**Pseudomonas putida Adenylosuccinate lyase (purB)**

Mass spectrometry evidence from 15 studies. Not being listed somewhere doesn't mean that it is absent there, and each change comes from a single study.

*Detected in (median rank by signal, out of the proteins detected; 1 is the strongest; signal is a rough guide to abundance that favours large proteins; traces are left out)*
cultured cells  rank 200 of 2000 (14 studies, middle half 180 to 230)

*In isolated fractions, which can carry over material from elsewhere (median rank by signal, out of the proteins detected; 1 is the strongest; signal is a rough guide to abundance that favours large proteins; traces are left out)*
cultured cells, membranes  rank 140 of 2400 (1 study)

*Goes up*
acetate-evolved clone vs parental strain, both grown in 100 mM acetate [genome-reduced Pseudomonas putida KT2440 SEM1.4 cells grown on acetate minimal medium]: 1.6x (n=4)

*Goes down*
gacA deletion vs parent strain [engineered Pseudomonas putida KT2440 strain 2162 cells]: 1.6x (n=4)
CRISPRi PP_0813+PP_0814+PP_0815 vs control strain [Pseudomonas putida KT2440 CRISPRi strains engineered for isoprenol production]: 1.5x (n=3)
CRISPRi PP_0814+PP_0815+PP_1506 vs control strain [Pseudomonas putida KT2440 CRISPRi strains engineered for isoprenol production]: 1.7x (n=3)